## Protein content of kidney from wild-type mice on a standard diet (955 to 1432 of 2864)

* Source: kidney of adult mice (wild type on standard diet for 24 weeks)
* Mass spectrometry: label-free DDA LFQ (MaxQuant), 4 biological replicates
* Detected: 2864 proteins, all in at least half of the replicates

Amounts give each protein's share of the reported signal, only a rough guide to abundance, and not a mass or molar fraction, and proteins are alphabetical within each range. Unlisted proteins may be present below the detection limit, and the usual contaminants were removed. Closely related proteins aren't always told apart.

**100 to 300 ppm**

| Symbol | Protein |
| --- | --- |
| Aadac | Arylacetamide deacetylase |
| Abhd11 | sn-1-specific diacylglycerol lipase ABHD11 |
| Acot12 | Acetyl-coenzyme A thioesterase |
| Acot8 | Acyl-coenzyme A thioesterase 8 |
| Acot9/Acot10 | Acyl-coenzyme A thioesterase 9, mitochondrial |
| Acsf3 | Malonate--CoA ligase ACSF3, mitochondrial |
| Add1 | Alpha-adducin |
| Add3 | Gamma-adducin |
| Agrn | Agrin |
| Ahcyl1 | S-adenosylhomocysteine hydrolase-like protein 1 |
| Ahsa1 | Activator of 90 kDa heat shock protein ATPase homolog 1 |
| Ak1 | Adenylate kinase isoenzyme 1 |
| Akr1e2 | 1,5-anhydro-D-fructose reductase |
| Alyref | THO complex subunit 4 |
| Amt | Aminomethyltransferase, mitochondrial |
| Ankfy1 | Rabankyrin-5 |
| Anxa6 | Annexin A6 |
| Anxa7 | Annexin A7 |
| Ap2m1 | AP-2 complex subunit mu |
| Apmap | Adipocyte plasma membrane-associated protein |
| Arf4 | ADP-ribosylation factor 4 |
| Arpc5 | Actin-related protein 2/3 complex subunit 5 |
| As3mt | Arsenite methyltransferase |
| Asah1 | Acid ceramidase |
| Atad3a | ATPase family AAA domain-containing protein 3A |
| Atp5f1e | ATP synthase F(1) complex subunit epsilon, mitochondrial |
| Atp6v1f | V-type proton ATPase subunit F |
| Atp6v1g3 | V-type proton ATPase subunit G 3 |
| Bcap31 | B-cell receptor-associated protein 31 |
| Bckdhb | 2-oxoisovalerate dehydrogenase subunit beta, mitochondrial |
| Bcl2l13 | Bcl-2-like protein 13 |
| Bgn | Biglycan |
| Blvra | Biliverdin reductase A |
| Btf3 | Transcription factor BTF3 |
| Ca12 | Carbonic anhydrase 12 |
| Ca3 | Carbonic anhydrase 3 |
| Cab39 | Calcium-binding protein 39 |
| Cald1 | Caldesmon 1 |
| Capns1 | Calpain small subunit 1 |
| Caprin1 | Caprin-1 |
| Cbr4 | 3-oxoacyl-[acyl-carrier-protein] reductase |
| Cbs | Cystathionine beta-synthase |
| Cct4 | T-complex protein 1 subunit delta |
| Cd36 | Platelet glycoprotein 4 |
| Cd47 | Leukocyte surface antigen CD47 |
| Cdhr5 | Cadherin-related family member 5 |
| Cenpv | Centromere protein V |
| Ces1c | Carboxylesterase 1C |
| Chchd2 | Coiled-coil-helix-coiled-coil-helix domain-containing protein 2 |
| Chchd4 | Mitochondrial intermembrane space import and assembly protein 40 |
| Clmn | Calmin |
| Clpp | ATP-dependent Clp protease proteolytic subunit, mitochondrial |
| Clta | Clathrin light chain A |
| Cltb | Clathrin light chain B |
| Cnpy2 | Protein canopy homolog 2 |
| Cobll1 | Cordon-bleu protein-like 1 |
| Commd10 | COMM domain-containing protein 10 |
| Comt | Catechol O-methyltransferase |
| Copa | Coatomer subunit alpha |
| Copb1 | Coatomer subunit beta |
| Copb2 | Coatomer subunit beta' |
| Copg1 | Coatomer subunit gamma-1 |
| Coq8a | Atypical kinase COQ8A, mitochondrial |
| Coro1b | Coronin-1B |
| Coro1c | Coronin-1C |
| Crat | Carnitine O-acetyltransferase |
| Crip2 | Cysteine-rich protein 2 |
| Crk | Adapter molecule crk |
| Cttn | Src substrate cortactin |
| Cyp2a4 | Cytochrome P450 2A4 |
| Cyp2e1 | Cytochrome P450 2E1 |
| Dars1 | Aspartate--tRNA ligase, cytoplasmic |
| Dctn2 | Dynactin subunit 2 |
| Ddi2 | Protein DDI1 homolog 2 |
| Ddx1 | ATP-dependent RNA helicase DDX1 |
| Ddx39b | Spliceosome RNA helicase Ddx39b |
| Ddx5 | Probable ATP-dependent RNA helicase DDX5 |
| Dhfr | Dihydrofolate reductase |
| Dhrs1 | Dehydrogenase/reductase SDR family member 1 |
| Dhx9 | ATP-dependent RNA helicase A |
| Dnaja1 | DnaJ homolog subfamily A member 1 |
| Dnm1l | Dynamin-1-like protein |
| Dnpep | Aspartyl aminopeptidase |
| Dynlrb1 | Dynein light chain roadblock-type 1 |
| Dynlt3 | Dynein light chain Tctex-type 3 |
| Ehd3 | EH domain-containing protein 3 |
| Eif2s1 | Eukaryotic translation initiation factor 2 subunit 1 |
| Eif3a | Eukaryotic translation initiation factor 3 subunit A |
| Eif3f | Eukaryotic translation initiation factor 3 subunit F |
| Eif4a3 | Eukaryotic initiation factor 4A-III |
| Eif4b | Eukaryotic translation initiation factor 4B |
| Eif4h | Eukaryotic translation initiation factor 4H |
| Eloc | Elongin-C |
| Enpp3 | Ectonucleotide pyrophosphatase/phosphodiesterase family member 3 |
| Epb41 | Protein 4.1 |
| Epcam | Epithelial cell adhesion molecule |
| Epn1 | Epsin-1 |
| Eprs1 | Bifunctional glutamate/proline--tRNA ligase |
| Eps8l2 | Epidermal growth factor receptor kinase substrate 8-like protein 2 |
| Erp29 | Endoplasmic reticulum resident protein 29 |
| Erp44 | Endoplasmic reticulum resident protein 44 |
| Ewsr1 | RNA-binding protein EWS |
| Exoc6 | Exocyst complex component 6 |
| FAM120A | Constitutive coactivator of PPAR-gamma-like protein 1 |
| Fam151a | Protein FAM151A |
| Fdx1 | Adrenodoxin, mitochondrial |
| Fech | Ferrochelatase, mitochondrial |
| Fkbp3 | Peptidyl-prolyl cis-trans isomerase FKBP3 |
| Fmo5 | Flavin-containing monooxygenase 5 |
| Folh1 | Glutamate carboxypeptidase 2 |
| Fth1 | Ferritin heavy chain |
| Fus | RNA-binding protein FUS |
| G3bp1 | Ras GTPase-activating protein-binding protein 1 |
| Galk1 | Galactokinase |
| Gclc | Glutamate--cysteine ligase catalytic subunit |
| Gcnt1 | Beta-1,3-galactosyl-O-glycosyl-glycoprotein beta-1,6-N-acetylglucosaminyltransferase |
| Gcsh | Glycine cleavage system H protein, mitochondrial |
| Gimap4 | GTPase IMAP family member 4 |
| Glod5 | Glyoxalase domain-containing protein 5 |
| Glrx | Glutaredoxin-1 |
| Gls | Glutaminase kidney isoform, mitochondrial |
| Gltp | Glycolipid transfer protein |
| Gmfb | Glia maturation factor beta |
| Gnpda1 | Glucosamine-6-phosphate deaminase 1 |
| Gphn | Gephyrin |
| H6pd | GDH/6PGL endoplasmic bifunctional protein |
| Hacl1 | 2-hydroxyacyl-CoA lyase 1 |
| Hdgf | Hepatoma-derived growth factor |
| Hdhd2 | Haloacid dehalogenase-like hydrolase domain-containing protein 2 |
| Hebp1 | Heme-binding protein 1 |
| Higd2a | HIG1 domain family member 2A |
| Hnrnpab | Heterogeneous nuclear ribonucleoprotein A/B |
| Hnrnpm | Heterogeneous nuclear ribonucleoprotein M |
| Hp | Haptoglobin |
| Hsd11b2 | 11-beta-hydroxysteroid dehydrogenase type 2 |
| Hsd17b12 | Very-long-chain 3-oxoacyl-CoA reductase |
| Hsd3b3/Hsd3b6 | 3 beta-hydroxysteroid dehydrogenase/Delta 5-->4-isomerase type 3 |
| Hsdl2 | Hydroxysteroid dehydrogenase-like protein 2 |
| Hspa1b/Hspa1a | Heat shock 70 kDa protein 1B |
| Hyou1 | Hypoxia up-regulated protein 1 |
| Ide | Insulin-degrading enzyme |
| Idi1 | Isopentenyl-diphosphate Delta-isomerase 1 |
| Igfbp7 | Insulin-like growth factor-binding protein 7 |
| Ighg2a/Ighg | Immunoglobulin heavy constant gamma 2A |
| Ighg2c | Ig gamma-2A chain C region secreted form |
| Ighm | Immunoglobulin heavy constant mu |
| Ilk | Scaffold protein ILK |
| Impa1 | Inositol monophosphatase 1 |
| Iscu | Iron-sulfur cluster assembly enzyme ISCU |
| Isoc1 | Isochorismatase domain-containing protein 1 |
| Jup | Junction plakoglobin |
| Kctd12 | BTB/POZ domain-containing protein KCTD12 |
| Kras | GTPase KRas |
| Krt18 | Keratin, type I cytoskeletal 18 |
| Kyat1 | Kynurenine--oxoglutarate transaminase 1 |
| L2hgdh | L-2-hydroxyglutarate dehydrogenase, mitochondrial |
| Lad1 | Ladinin-1 |
| Lamp1 | Lysosome-associated membrane glycoprotein 1 |
| Lamtor5 | Ragulator complex protein LAMTOR5 |
| Lcp1 | Plastin-2 |
| Lima1 | LIM domain and actin-binding protein 1 |
| Lims1 | LIM and senescent cell antigen-like-containing domain protein 1 |
| Lmnb1 | Lamin-B1 |
| Lrrc59 | Leucine-rich repeat-containing protein 59 |
| Lta4h | Leukotriene A-4 hydrolase |
| Lypla2 | Acyl-protein thioesterase 2 |
| M6pr | Cation-dependent mannose-6-phosphate receptor |
| Macroh2a1 | Core histone macro-H2A.1 |
| Man2a1 | Alpha-mannosidase 2 |
| Manf | Mesencephalic astrocyte-derived neurotrophic factor |
| Matr3 | Matrin-3 |
| Mavs | Mitochondrial antiviral-signaling protein |
| Mdp1 | Magnesium-dependent phosphatase 1 |
| Misp3 | MISP family member 3 |
| Mix23 | Protein MIX23 |
| Mlec | Malectin |
| Mlycd | Malonyl-CoA decarboxylase, mitochondrial |
| Mrpl37 | Large ribosomal subunit protein mL37 |
| Mrpl4 | Large ribosomal subunit protein uL4m |
| Mtap | S-methyl-5'-thioadenosine phosphorylase |
| Mup20 | Major urinary protein 20 |
| Mup8 | Major urinary protein 5 |
| Myl12b | Myosin regulatory light chain 12B |
| Myo19 | Unconventional myosin-XIX |
| Myo1c | Unconventional myosin-Ic |
| Nadk2 | NAD(+) kinase |
| Naga | Alpha-N-acetylgalactosaminidase |
| Nap1l1 | Nucleosome assembly protein 1-like 1 |
| Napa | Alpha-soluble NSF attachment protein |
| Nars1 | Asparagine--tRNA ligase, cytoplasmic |
| Naxd | ATP-dependent (S)-NAD(P)H-hydrate dehydratase |
| Ndrg2 | Protein NDRG2 |
| Ndufa7 | NADH dehydrogenase [ubiquinone] 1 alpha subcomplex subunit 7 |
| Ndufb11 | NADH dehydrogenase [ubiquinone] 1 beta subcomplex subunit 11, mitochondrial |
| Ndufv3 | NADH:ubiquinone oxidoreductase core subunit V3 |
| Nfs1 | Cysteine desulfurase |
| Nherf2 | Na(+)/H(+) exchange regulatory cofactor NHE-RF2 |
| Nme1 | Nucleoside diphosphate kinase A |
| Nono | Non-POU domain-containing octamer-binding protein |
| Npepps | Puromycin-sensitive aminopeptidase |
| Npl | N-acetylneuraminate lyase |
| Nptn | Neuroplastin |
| Nqo2 | Ribosyldihydronicotinamide dehydrogenase [quinone] |
| Nsfl1c | NSFL1 cofactor p47 |
| Nucb1 | Nucleobindin-1 |
| Numa1 | Nuclear mitotic apparatus protein 1 |
| Nutf2 | Nuclear transport factor 2 |
| Otub1 | Ubiquitin thioesterase OTUB1 |
| P01878 | Ig alpha chain C region |
| Pafah1b1 | Platelet-activating factor acetylhydrolase IB subunit beta |
| Pafah1b2 | Platelet-activating factor acetylhydrolase IB subunit alpha2 |
| Pcbd2 | Pterin-4-alpha-carbinolamine dehydratase 2 |
| Pdcd6 | Programmed cell death protein 6 |
| Pde4c | 3',5'-cyclic-AMP phosphodiesterase 4C |
| Pdhx | Pyruvate dehydrogenase protein X component, mitochondrial |
| Pdia4 | Protein disulfide-isomerase A4 |
| Pdlim5 | PDZ and LIM domain protein 5 |
| Pfkm | ATP-dependent 6-phosphofructokinase, muscle type |
| Pitrm1 | Presequence protease, mitochondrial |
| Plg | Plasminogen |
| Pmpca | Mitochondrial-processing peptidase subunit alpha |
| Pmpcb | Mitochondrial-processing peptidase subunit beta |
| Podxl | Podocalyxin |
| Ppid | Peptidyl-prolyl cis-trans isomerase D |
| Ppif | Peptidyl-prolyl cis-trans isomerase F, mitochondrial |
| Ppp1cb | Serine/threonine-protein phosphatase PP1-beta catalytic subunit |
| Ppp1r1a | Protein phosphatase 1 regulatory subunit 1A |
| Prkar1a | cAMP-dependent protein kinase type I-alpha regulatory subunit |
| Prkar2a | cAMP-dependent protein kinase type II-alpha regulatory subunit |
| Psma4 | Proteasome subunit alpha type-4 |
| Psmb1 | Proteasome subunit beta type-1 |
| Psmb4 | Proteasome subunit beta type-4 |
| Psmb5 | Proteasome subunit beta type-5 |
| Psmc1 | 26S proteasome regulatory subunit 4 |
| Psmc3 | 26S proteasome regulatory subunit 6A |
| Psmc4 | 26S proteasome regulatory subunit 6B |
| Psmc6 | 26S proteasome regulatory subunit 10B |
| Psmd1 | 26S proteasome non-ATPase regulatory subunit 1 |
| Psmd11 | 26S proteasome non-ATPase regulatory subunit 11 |
| Psmd12 | 26S proteasome non-ATPase regulatory subunit 12 |
| Psmd13 | 26S proteasome non-ATPase regulatory subunit 13 |
| Psmd2 | 26S proteasome non-ATPase regulatory subunit 2 |
| Psmd4 | 26S proteasome non-ATPase regulatory subunit 4 |
| Psmd6 | 26S proteasome non-ATPase regulatory subunit 6 |
| Psme1 | Proteasome activator complex subunit 1 |
| Psme2 | Proteasome activator complex subunit 2 |
| Ptgr2 | Prostaglandin reductase 2 |
| Ptgr3 | Prostaglandin reductase-3 |
| Ptrh2 | Peptidyl-tRNA hydrolase 2, mitochondrial |
| Pura | Transcriptional activator protein Pur-alpha |
| Rab18 | Ras-related protein Rab-18 |
| Rab2a | Ras-related protein Rab-2A |
| Rad23b | UV excision repair protein RAD23 homolog B |
| Rala | Ras-related protein Ral-A |
| Ralb | Ras-related protein Ral-B |
| Ranbp1 | Ran-specific GTPase-activating protein |
| Rbm14 | RNA-binding protein 14 |
| Rbp4 | Retinol-binding protein 4 |
| Rdh16 | Retinol dehydrogenase 16 |
| Reep5 | Receptor expression-enhancing protein |
| Relch | RAB11-binding protein RELCH |
| Retsat | All-trans-retinol 13,14-reductase |
| Rpl10a | Large ribosomal subunit protein uL1 |
| Rpl27 | Large ribosomal subunit protein eL27 |
| Rpl32 | Large ribosomal subunit protein eL32 |
| Rpl36 | Large ribosomal subunit protein eL36 |
| Rpl5 | Large ribosomal subunit protein uL18 |
| Rpl9 | Large ribosomal subunit protein uL6 |
| Rps11 | Small ribosomal subunit protein uS17 |
| Rps18 | Small ribosomal subunit protein uS13 |
| Rps2 | Small ribosomal subunit protein uS5 |
| Rps24 | Small ribosomal subunit protein eS24 |
| Rps26 | Small ribosomal subunit protein eS26 |
| Rps8 | Small ribosomal subunit protein eS8 |
| Rraga/Rragb | Ras-related GTP-binding protein A |
| Rras | Ras-related protein R-Ras |
| Rrbp1 | Ribosome-binding protein 1 |
| Rsu1 | Ras suppressor protein 1 |
| Rtcb | RNA-splicing ligase RtcB homolog |
| Rtn4 | Reticulon-4 |
| Sar1b | Small COPII coat GTPase SAR1B |
| Scamp2 | Secretory carrier-associated membrane protein 2 |
| Sephs2 | Selenide, water dikinase 2 |
| Septin11 | Septin-11 |
| Septin2 | Septin-2 |
| Septin7 | Septin-7 |
| Serbp1 | SERPINE1 mRNA-binding protein 1 |
| Set | Protein SET |
| Sf3b2 | Splicing factor 3B subunit 2 |
| Sfpq | Splicing factor, proline- and glutamine-rich |
| Sfxn2 | Sideroflexin-2 |
| Shmt1 | Serine hydroxymethyltransferase, cytosolic |
| Slc13a3 | Na(+)/dicarboxylate cotransporter 3 |
| Slc22a1 | Solute carrier family 22 member 1 |
| Slc22a8 | Organic anion transporter 3 |
| Slc23a1 | Solute carrier family 23 member 1 |
| Slc25a1 | Tricarboxylate transport protein, mitochondrial |
| Slc25a20 | Mitochondrial carnitine/acylcarnitine carrier protein |
| Slc25a21 | Mitochondrial 2-oxodicarboxylate carrier |
| Slc25a24 | Mitochondrial adenyl nucleotide antiporter SLC25A24 |
| Slc2a2 | Solute carrier family 2, facilitated glucose transporter member 2 |
| Slc4a1 | Band 3 anion transport protein |
| Smpdl3a | Cyclic GMP-AMP phosphodiesterase SMPDL3A |
| Snd1 | Staphylococcal nuclease domain-containing protein 1 |
| Snrpd3 | Small nuclear ribonucleoprotein Sm D3 |
| Snu13 | NHP2-like protein 1 |
| Snx2 | Sorting nexin-2 |
| Snx3 | Sorting nexin-3 |
| Snx6 | Sorting nexin-6 |
| Srsf5 | Serine/arginine-rich splicing factor 5 |
| Stoml2 | Stomatin-like protein 2, mitochondrial |
| Stub1 | E3 ubiquitin-protein ligase CHIP |
| Stx7 | Syntaxin-7 |
| Tcp1 | T-complex protein 1 subunit alpha |
| Tecr | Very-long-chain enoyl-CoA reductase |
| Tha1 | L-threonine aldolase |
| Them4 | Acyl-coenzyme A thioesterase THEM4 |
| Timm44 | Mitochondrial import inner membrane translocase subunit TIM44 |
| Tinagl1 | Tubulointerstitial nephritis antigen-like |
| Tmed10 | Transmembrane emp24 domain-containing protein 10 |
| Tmed7 | Transmembrane emp24 domain-containing protein 7 |
| Tmem205 | Transmembrane protein 205 |
| Tmem33 | Transmembrane protein 33 |
| Tmsb4x | Thymosin beta-4 |
| Tmt1b | Thiol S-methyltransferase TMT1B |
| Tomm22 | Mitochondrial import receptor subunit TOM22 homolog |
| Tomm70 | Mitochondrial import receptor subunit TOM70 |
| Tpd52 | Tumor protein D52 |
| Tpd52l2 | Tumor protein D54 |
| Tspan8 | Tetraspanin-8 |
| Txn2 | Thioredoxin, mitochondrial |
| Txndc5 | Thioredoxin domain-containing protein 5 |
| Txnl1 | Thioredoxin-like protein 1 |
| Txnrd1 | Thioredoxin reductase 1, cytoplasmic |
| Ube2d2/Ube2d3 | Ubiquitin-conjugating enzyme E2 D2 |
| Ube2n | Ubiquitin-conjugating enzyme E2 N |
| Ugdh | UDP-glucose 6-dehydrogenase |
| Ugt1a10 | UDP-glucuronosyltransferase |
| Ugt1a9 | UDP-glucuronosyltransferase 1A9 |
| Ugt2b37 | UDP-glucuronosyltransferase |
| Vamp3 | Vesicle-associated membrane protein 3 |
| Vamp8 | Vesicle-associated membrane protein 8 |
| Vapb | Vesicle-associated membrane protein-associated protein B |
| Vars1 | Valine--tRNA ligase |
| Xpnpep1 | Xaa-Pro aminopeptidase 1 |
| Xpo1 | Exportin-1 |
| Ywhah | 14-3-3 protein eta |

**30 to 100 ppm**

| Symbol | Description |
| --- | --- |
| Aars1 | Alanine--tRNA ligase, cytoplasmic |
| Acad12 | Acyl-Coenzyme A dehydrogenase family, member 12 |
| Ace | Angiotensin-converting enzyme |
| Acmsd | 2-amino-3-carboxymuconate-6-semialdehyde decarboxylase |
| Acot11 | Acyl-coenzyme A thioesterase 11 |
| Acp6 | Lysophosphatidic acid phosphatase type 6 |
| Aldh1a1 | Aldehyde dehydrogenase 1A1 |
| Ambp | Protein AMBP |
| Ap1g1 | AP-1 complex subunit gamma-1 |
| Aprt | Adenine phosphoribosyltransferase |
| Arcn1 | Coatomer subunit delta |
| Arl8b | ADP-ribosylation factor-like protein 8B |
| Arsb | Arylsulfatase B |
| Bcam | Basal cell adhesion molecule |
| Bid | BH3-interacting domain death agonist |
| Btf3l4 | Transcription factor BTF3 homolog 4 |
| Capg | Macrophage-capping protein |
| Capn2 | Calpain-2 catalytic subunit |
| Cd2ap | CD2-associated protein |
| Cdh1 | Cadherin-1 |
| Cdk6 | Cyclin-dependent kinase 6 |
| Cfh | Complement factor H |
| Ciapin1 | Anamorsin |
| Clint1 | Clathrin interactor 1 |
| Clu | Clusterin |
| Col14a1 | Collagen alpha-1(XIV) chain |
| Col1a1 | Collagen alpha-1(I) chain |
| Col4a2 | Collagen alpha-2(IV) chain |
| Coq5 | 2-methoxy-6-polyprenyl-1,4-benzoquinol methylase, mitochondrial |
| Cpped1 | Serine/threonine-protein phosphatase CPPED1 |
| Cyp27a1 | Sterol 26-hydroxylase, mitochondrial |
| Cyp4a10 | Cytochrome P450 4A10 |
| Derl1 | Derlin-1 |
| Dlg1 | Disks large homolog 1 |
| Dnaja3 | DnaJ homolog subfamily A member 3, mitochondrial |
| Dnajc13 | DnaJ heat shock protein family (Hsp40) member C13 |
| Dusp3 | Dual specificity protein phosphatase 3 |
| Eif3c | Eukaryotic translation initiation factor 3 subunit C |
| Eif3d | Eukaryotic translation initiation factor 3 subunit D |
| Eif3i | Eukaryotic translation initiation factor 3 subunit I |
| Elavl1 | ELAV-like protein 1 |
| Elob | Elongin-B |
| Epb41l2 | Band 4.1-like protein 2 |
| Fasn | Fatty acid synthase |
| Fau | Ubiquitin-like FUBI-ribosomal protein eS30 fusion protein |
| Galk2 | N-acetylgalactosamine kinase |
| Gcat | 2-amino-3-ketobutyrate coenzyme A ligase, mitochondrial |
| Gfm1 | Elongation factor G, mitochondrial |
| Ggact | Gamma-glutamylaminecyclotransferase |
| Glb1 | Beta-galactosidase |
| Glrx3 | Glutaredoxin-3 |
| Glrx5 | Glutaredoxin-related protein 5, mitochondrial |
| Gmpr | GMP reductase 1 |
| Gna11 | Guanine nucleotide-binding protein subunit alpha-11 |
| Gnas | Guanine nucleotide-binding protein G(s) subunit alpha isoforms short |
| Gpm6a | Neuronal membrane glycoprotein M6-a |
| Guk1 | Guanylate kinase |
| Hacd3 | Very-long-chain (3R)-3-hydroxyacyl-CoA dehydratase 3 |
| Hmgb2 | High mobility group protein B2 |
| Hmgcs1 | Hydroxymethylglutaryl-CoA synthase, cytoplasmic |
| Hmgcs2 | Hydroxymethylglutaryl-CoA synthase, mitochondrial |
| Hnrnpul1 | Heterogeneous nuclear ribonucleoprotein U-like protein 1 |
| Hnrnpul2 | Heterogeneous nuclear ribonucleoprotein U-like protein 2 |
| Hsd11b1 | 11-beta-hydroxysteroid dehydrogenase 1 |
| Isyna1 | Inositol-3-phosphate synthase 1 |
| Itgb6 | Integrin beta-6 |
| Klhdc7a | Kelch domain-containing protein 7A |
| Klk1 | Kallikrein-1 |
| Lamb1 | Laminin subunit beta-1 |
| Lman2 | Vesicular integral-membrane protein VIP36 |
| Map2k4 | Dual specificity mitogen-activated protein kinase kinase 4 |
| Mapre2 | Microtubule-associated protein RP/EB family member 2 |
| Mme | Neprilysin |
| Mpi | Mannose-6-phosphate isomerase |
| Mtch1 | Mitochondrial carrier homolog 1 |
| Myh10 | Myosin-10 |
| Myh11 | Myosin-11 |
| Myl9 | Myosin regulatory light polypeptide 9 |
| Nedd8 | Ubiquitin-like protein NEDD8 |
| Nsf | Vesicle-fusing ATPase |
| Ostf1 | Osteoclast-stimulating factor 1 |
| Pdlim2 | PDZ and LIM domain protein 2 |
| Pgm3 | Phosphoacetylglucosamine mutase |
| Pklr | Pyruvate kinase PKLR |
| Plec | Plectin |
| Plin3 | Perilipin-3 |
| Plvap | Plasmalemma vesicle-associated protein |
| Pm20d1 | N-fatty-acyl-amino acid synthase/hydrolase PM20D1 |
| Pnpla6 | Patatin-like phospholipase domain-containing protein 6 |
| Prkcsh | Glucosidase 2 subunit beta |
| Psmb3 | Proteasome subunit beta type-3 |
| Psmc2 | 26S proteasome regulatory subunit 7 |
| Psmd14 | 26S proteasome non-ATPase regulatory subunit 14 |
| Psmd3 | 26S proteasome non-ATPase regulatory subunit 3 |
| Ptpn11 | Tyrosine-protein phosphatase non-receptor type 11 |
| Qars1 | Glutamine--tRNA ligase |
| Rab9a | Ras-related protein Rab-9A |
| Rbm3 | RNA-binding protein 3 |
| Rbmx | RNA-binding motif protein, X chromosome |
| Rpl21 | Large ribosomal subunit protein eL21 |
| Rps28 | Small ribosomal subunit protein eS28 |
| Rtn4ip1 | NAD(P)H oxidoreductase RTN4IP1, mitochondrial |
| RTRAF | RNA transcription, translation and transport factor protein |
| Scpep1 | Retinoid-inducible serine carboxypeptidase |
| Serpinh1 | Serpin H1 |
| Sh3bgrl | Adapter Sh3bgrl |
| Skp1 | S-phase kinase-associated protein 1 |
| Slc22a30 | Solute carrier family 22, member 30 |
| Slc5a12 | Sodium-coupled monocarboxylate transporter 2 |
| Slco1a1 | Solute carrier organic anion transporter family member 1A1 |
| Snap23 | Synaptosomal-associated protein 23 |
| Ssr4 | Translocon-associated protein subunit delta |
| Sumo2/Sumo3 | Small ubiquitin-related modifier 2 |
| Syncrip | Heterogeneous nuclear ribonucleoprotein Q |
| Tfg | TFG protein |
| Timm50 | Mitochondrial import inner membrane translocase subunit TIM50 |
| Tln2 | Talin-2 |
| Tmem30a | Cell cycle control protein 50A |
| Tmpo | Lamina-associated polypeptide 2, isoforms beta/delta/epsilon/gamma |
| Tmt1a2 | Methyltransferase like 7A2 |
| Tomm40 | Mitochondrial import receptor subunit TOM40 homolog |
| Trim25 | E3 ubiquitin/ISG15 ligase TRIM25 |
| Tsfm | Elongation factor Ts, mitochondrial |
| Ttc38 | Tetratricopeptide repeat protein 38 |
| Ugt8 | 2-hydroxyacylsphingosine 1-beta-galactosyltransferase |
| Vapa | Vesicle-associated membrane protein-associated protein A |
| Vat1 | Synaptic vesicle membrane protein VAT-1 homolog |
| Vps26a | Vacuolar protein sorting-associated protein 26A |
| Vtn | Vitronectin |
| Ywhag | 14-3-3 protein gamma |
| Zyx | Zyxin |